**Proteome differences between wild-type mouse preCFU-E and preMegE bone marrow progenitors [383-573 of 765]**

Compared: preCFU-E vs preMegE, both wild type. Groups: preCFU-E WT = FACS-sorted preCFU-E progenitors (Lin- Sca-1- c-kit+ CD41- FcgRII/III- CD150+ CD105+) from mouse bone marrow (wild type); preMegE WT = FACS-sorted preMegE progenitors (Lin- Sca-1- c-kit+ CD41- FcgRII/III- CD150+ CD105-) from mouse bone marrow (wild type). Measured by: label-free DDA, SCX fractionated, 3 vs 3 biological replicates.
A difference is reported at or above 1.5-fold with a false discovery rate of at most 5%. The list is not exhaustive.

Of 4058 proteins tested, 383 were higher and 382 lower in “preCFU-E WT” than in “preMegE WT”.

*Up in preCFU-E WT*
- Mrpl37 (Large ribosomal subunit protein mL37) — 1.8-fold
- Xpnpep3 (Xaa-Pro aminopeptidase 3) — 1.8-fold
- Nedd4 (E3 ubiquitin-protein ligase NEDD4) — 1.8-fold
- Aarsd1 (Alanyl-tRNA editing protein Aarsd1) — 1.8-fold
- Rps7 (Small ribosomal subunit protein eS7) — 1.8-fold
- Timm8b (Mitochondrial import inner membrane translocase subunit Tim8 B) — 1.8-fold
- Glrx5 (Glutaredoxin-related protein 5, mitochondrial) — 1.8-fold
- Phb2 (Prohibitin-2) — 1.8-fold
- Noc4l (Nucleolar complex protein 4 homolog) — 1.8-fold
- Ercc6l (DNA excision repair protein ERCC-6-like) — 1.8-fold
- Ngdn (Neuroguidin) — 1.8-fold
- Urod (Uroporphyrinogen decarboxylase) — 1.8-fold
- Lyar (Cell growth-regulating nucleolar protein) — 1.7-fold
- Gne (Bifunctional UDP-N-acetylglucosamine 2-epimerase/N-acetylmannosamine kinase) — 1.7-fold
- Phb1 (Prohibitin 1) — 1.7-fold
- Lsg1 (Large subunit GTPase 1 homolog) — 1.7-fold
- Gpatch4 (G patch domain-containing protein 4) — 1.7-fold
- Fcho1 (F-BAR domain only protein 1) — 1.7-fold
- Pes1 (Pescadillo homolog) — 1.7-fold
- Mrto4 (mRNA turnover protein 4 homolog) — 1.7-fold
- Zwint (Outer kinetochore KNL1 complex subunit ZWINT) — 1.7-fold
- Orc1 (Origin recognition complex subunit 1) — 1.7-fold
- Rabggta (Geranylgeranyl transferase type-2 subunit alpha) — 1.7-fold
- Rpsa (Small ribosomal subunit protein uS2) — 1.7-fold
- Gfm1 (Elongation factor G, mitochondrial) — 1.7-fold
- Fam3c (Protein FAM3C) — 1.7-fold
- Rpf1 (Ribosome production factor 1) — 1.7-fold
- Fsaf1 (40S small subunit processome assembly factor 1) — 1.7-fold
- Usp10 (Ubiquitin carboxyl-terminal hydrolase 10) — 1.7-fold
- Aatf (Protein AATF) — 1.7-fold
- Ndufb9 (NADH dehydrogenase [ubiquinone] 1 beta subcomplex subunit 9) — 1.7-fold
- Cox6b1 (Cytochrome c oxidase subunit 6B1) — 1.7-fold
- Rps18 (Small ribosomal subunit protein uS13) — 1.7-fold
- Pdcd2 (Programmed cell death protein 2) — 1.7-fold
- Psmb6 (Proteasome subunit beta type-6) — 1.7-fold
- Ints7 (Integrator complex subunit 7) — 1.7-fold
- Sqstm1 (Sequestosome-1) — 1.7-fold
- Nsa2 (Ribosome biogenesis protein NSA2 homolog) — 1.7-fold
- Lztfl1 (Leucine zipper transcription factor-like protein 1) — 1.7-fold
- Bud23 (18S rRNA (guanine-N(7))-methyltransferase) — 1.7-fold
- Hspbp1 (Hsp70-binding protein 1) — 1.7-fold
- Lmna (Prelamin-A/C) — 1.7-fold
- Rrp7a (Ribosomal RNA-processing protein 7 homolog A) — 1.7-fold
- Noc2l (Nucleolar complex protein 2 homolog) — 1.7-fold
- Heatr3 (HEAT repeat-containing protein 3) — 1.7-fold
- Npm1 (Nucleophosmin) — 1.7-fold
- Yme1l1 (ATP-dependent zinc metalloprotease YME1L1) — 1.7-fold
- Aimp2 (Aminoacyl tRNA synthase complex-interacting multifunctional protein 2) — 1.7-fold
- Spart (Spartin) — 1.7-fold
- Ybx1 (Y-box-binding protein 1) — 1.7-fold
- Hspa9 (Stress-70 protein, mitochondrial) — 1.7-fold
- Riok2 (Serine/threonine-protein kinase RIO2) — 1.7-fold
- Akr7a2 (Aflatoxin B1 aldehyde reductase member 2) — 1.7-fold
- Ddx51 (ATP-dependent RNA helicase DDX51) — 1.7-fold
- Fech (Ferrochelatase, mitochondrial) — 1.7-fold
- Eef2 (Elongation factor 2) — 1.7-fold
- Mmut (Methylmalonyl-CoA mutase, mitochondrial) — 1.7-fold
- Wdr43 (WD repeat-containing protein 43) — 1.7-fold
- Naf1 (H/ACA ribonucleoprotein complex non-core subunit NAF1) — 1.7-fold
- Mthfd1l (Monofunctional C1-tetrahydrofolate synthase, mitochondrial) — 1.7-fold
- Pum3 (Pumilio homolog 3) — 1.6-fold
- Mrpl12 (Large ribosomal subunit protein bL12m) — 1.6-fold
- Nudt9 (ADP-ribose pyrophosphatase, mitochondrial) — 1.6-fold
- Cdc123 (Translation initiation factor eIF2 assembly protein) — 1.6-fold
- Smn1 (Survival motor neuron protein) — 1.6-fold
- Rpl32 (Large ribosomal subunit protein eL32) — 1.6-fold
- Ddx21 (Nucleolar RNA helicase 2) — 1.6-fold
- Pwwp3a (PWWP domain-containing DNA repair factor 3A) — 1.6-fold
- Ranbp1 (Ran-specific GTPase-activating protein) — 1.6-fold
- Nol6 (Nucleolar protein 6) — 1.6-fold
- Fkbp4 (Peptidyl-prolyl cis-trans isomerase FKBP4) — 1.6-fold
- Csnk1d (Casein kinase I isoform delta) — 1.6-fold
- Rcl1 (RNA 3'-terminal phosphate cyclase-like protein) — 1.6-fold
- Polr2h (DNA-directed RNA polymerases I, II, and III subunit RPABC3) — 1.6-fold
- Agps (Alkyldihydroxyacetonephosphate synthase, peroxisomal) — 1.6-fold
- Rps15a (Small ribosomal subunit protein uS8) — 1.6-fold
- Chordc1 (Cysteine and histidine-rich domain-containing protein 1) — 1.6-fold
- Mrpl15 (Large ribosomal subunit protein uL15m) — 1.6-fold
- Pgam5 (Serine/threonine-protein phosphatase PGAM5, mitochondrial) — 1.6-fold
- Dnaja3 (DnaJ homolog subfamily A member 3, mitochondrial) — 1.6-fold
- Ndufv1 (NADH dehydrogenase [ubiquinone] flavoprotein 1, mitochondrial) — 1.6-fold
- Pam16 (Mitochondrial import inner membrane translocase subunit TIM16) — 1.6-fold
- Acsl5 (Long-chain-fatty-acid--CoA ligase 5) — 1.6-fold
- Rps10 (Small ribosomal subunit protein eS10) — 1.6-fold
- Psmb4 (Proteasome subunit beta type-4) — 1.6-fold
- Znf598 (E3 ubiquitin-protein ligase ZNF598) — 1.6-fold
- Bms1 (BMS1 homolog, ribosome assembly protein (Yeast)) — 1.6-fold
- Rpl8 (Large ribosomal subunit protein uL2) — 1.6-fold
- Isca1 (Iron-sulfur cluster assembly 1 homolog, mitochondrial) — 1.6-fold
- Lrrc8c (Volume-regulated anion channel subunit LRRC8C) — 1.6-fold
- Glg1 (Golgi apparatus protein 1) — 1.6-fold
- Ubap2 (Ubiquitin-associated protein 2) — 1.6-fold
- Mavs (Mitochondrial antiviral-signaling protein) — 1.6-fold
- Cops7a (COP9 signalosome complex subunit 7a) — 1.6-fold
- Nol9 (Polynucleotide 5'-hydroxyl-kinase NOL9) — 1.6-fold

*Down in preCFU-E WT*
- Nrde2 (Nuclear exosome regulator NRDE2) — 1.9-fold
- Nucks1 (Nuclear ubiquitous casein and cyclin-dependent kinase substrate 1) — 1.9-fold
- Cutc (Copper homeostasis protein cutC homolog) — 1.9-fold
- Hemgn (Hemogen) — 1.9-fold
- Serpinb6 (Serpin B6) — 1.9-fold
- Snx18 (Sorting nexin) — 1.9-fold
- Mndal (Myeloid cell nuclear differentiation antigen-like protein) — 1.9-fold
- Nherf1 (Na(+)/H(+) exchange regulatory cofactor NHE-RF1) — 1.9-fold
- Stap1 (Signal-transducing adaptor protein 1) — 1.9-fold
- Akr1c13 (Aldo-keto reductase family 1 member C13) — 1.9-fold
- Stk4 (Serine/threonine-protein kinase 4) — 1.9-fold
- Zbtb8os (Protein archease) — 1.9-fold
- Vps36 (Vacuolar protein-sorting-associated protein 36) — 1.9-fold
- Stx7 (Syntaxin-7) — 1.9-fold
- Slc25a24 (Mitochondrial adenyl nucleotide antiporter SLC25A24) — 1.9-fold
- Rnasel (2-5A-dependent ribonuclease) — 1.9-fold
- Srgn (Serglycin) — 1.9-fold
- Cr1l (Complement component receptor 1-like protein) — 1.8-fold
- Hnrnph3 (Heterogeneous nuclear ribonucleoprotein H3) — 1.8-fold
- Stk10 (Serine/threonine-protein kinase 10) — 1.8-fold
- Nfkb1 (Nuclear factor NF-kappa-B p105 subunit) — 1.8-fold
- Fyb1 (FYN-binding protein 1) — 1.8-fold
- Btf3l4 (Transcription factor BTF3 homolog 4) — 1.8-fold
- Akr1b1 (Aldo-keto reductase family 1 member B1) — 1.8-fold
- Arrb2 (Beta-arrestin-2) — 1.8-fold
- Tmsb4x (Thymosin beta-4) — 1.8-fold
- H2-K1 (H-2 class I histocompatibility antigen, K-B alpha chain) — 1.8-fold
- Arf6 (ADP-ribosylation factor 6) — 1.8-fold
- Rps6ka5 (Ribosomal protein S6 kinase alpha-5) — 1.8-fold
- Skap2 (Src kinase-associated phosphoprotein 2) — 1.8-fold
- Pitpna (Phosphatidylinositol transfer protein alpha isoform) — 1.8-fold
- Tmod3 (Tropomodulin-3) — 1.8-fold
- Ankrd44 (Serine/threonine-protein phosphatase 6 regulatory ankyrin repeat subunit B) — 1.8-fold
- Lgals3bp (Galectin-3-binding protein) — 1.8-fold
- Hk2 (Hexokinase-2) — 1.8-fold
- Sh3bp1 (SH3 domain-binding protein 1) — 1.8-fold
- Emc3 (ER membrane protein complex subunit 3) — 1.8-fold
- Bpnt1 (3'(2'),5'-bisphosphate nucleotidase 1) — 1.8-fold
- Bacc1 (BPTF-associated chromatin complex component 1) — 1.8-fold
- Ss18 (Protein SSXT) — 1.8-fold
- Prkcd (Protein kinase C delta type) — 1.8-fold
- Cirbp (Cold-inducible RNA-binding protein) — 1.8-fold
- Smarcd1 (SWI/SNF-related matrix-associated actin-dependent regulator of chromatin subfamily D member 1) — 1.8-fold
- Dgkz (Diacylglycerol kinase zeta) — 1.8-fold
- Cdk5 (Cyclin-dependent kinase 5) — 1.8-fold
- Arid4b (AT-rich interactive domain-containing protein 4B) — 1.8-fold
- S100a11 (Protein S100-A11) — 1.8-fold
- Gusb (Beta-glucuronidase) — 1.8-fold
- Gnb4 (Guanine nucleotide-binding protein subunit beta-4) — 1.8-fold
- Ifi47 (GTP-binding protein) — 1.8-fold
- Cryz (Quinone oxidoreductase) — 1.8-fold
- Zfp740 (Zinc finger protein 740) — 1.8-fold
- Galk2 (N-acetylgalactosamine kinase) — 1.8-fold
- Gstm1 (Glutathione S-transferase Mu 1) — 1.8-fold
- Erbin (Erbin) — 1.8-fold
- Rnpep (Aminopeptidase B) — 1.8-fold
- Cpne2 (Copine-2) — 1.8-fold
- Cyfip2 (Cytoplasmic FMR1-interacting protein 2) — 1.8-fold
- Mecp2 (Methyl-CpG-binding protein 2) — 1.7-fold
- Slfn9 (Schlafen family member 9) — 1.7-fold
- Sik3 (Serine/threonine-protein kinase SIK3) — 1.7-fold
- Dbr1 (Lariat debranching enzyme) — 1.7-fold
- Arhgap45 (Rho GTPase-activating protein 45) — 1.7-fold
- Cpq (Carboxypeptidase Q) — 1.7-fold
- Krit1 (Krev interaction trapped protein 1) — 1.7-fold
- H1-2 (Histone H1.2) — 1.7-fold
- Pitpnc1 (Cytoplasmic phosphatidylinositol transfer protein 1) — 1.7-fold
- Tpm3 (Tropomyosin alpha-3 chain) — 1.7-fold
- Zfpm1 (Zinc finger protein ZFPM1) — 1.7-fold
- Stk38 (Serine/threonine-protein kinase 38) — 1.7-fold
- Znf512 (Zinc finger protein 512) — 1.7-fold
- Itgb1 (Integrin beta-1) — 1.7-fold
- Creb1 (Cyclic AMP-responsive element-binding protein 1) — 1.7-fold
- Cltb (Clathrin light chain B) — 1.7-fold
- Cfap20 (Cilia- and flagella-associated protein 20) — 1.7-fold
- Lrch4 (Leucine-rich repeat and calponin homology domain-containing protein 4) — 1.7-fold
- Thbs4 (Thrombospondin-4) — 1.7-fold
- Elmo1 (Engulfment and cell motility protein 1) — 1.7-fold
- Mob4 (MOB-like protein phocein) — 1.7-fold
- Eml2 (Echinoderm microtubule-associated protein-like 2) — 1.7-fold
- Lsm4 (U6 snRNA-associated Sm-like protein LSm4) — 1.7-fold
- Casp7 (Caspase-7) — 1.7-fold
- Cbx1 (Chromobox protein homolog 1) — 1.7-fold
- Acap1 (Arf-GAP with coiled-coil, ANK repeat and PH domain-containing protein 1) — 1.7-fold
- Gmpr2 (GMP reductase 2) — 1.7-fold
- Srsf2 (Serine/arginine-rich splicing factor 2) — 1.7-fold
- H4c1 (Histone H4) — 1.7-fold
- Anp32b (Acidic leucine-rich nuclear phosphoprotein 32 family member B) — 1.7-fold
- Cttn (Src substrate cortactin) — 1.7-fold
- Zeb2 (Zinc finger E-box-binding homeobox 2) — 1.7-fold
- Iqgap1 (Ras GTPase-activating-like protein IQGAP1) — 1.7-fold
- Crk (Adapter molecule crk) — 1.7-fold
- Aamdc (Mth938 domain-containing protein) — 1.7-fold
- Gnai2 (Guanine nucleotide-binding protein G(i) subunit alpha-2) — 1.7-fold
- Znf865 (Zinc finger protein 865) — 1.7-fold
- Nqo2 (Ribosyldihydronicotinamide dehydrogenase [quinone]) — 1.7-fold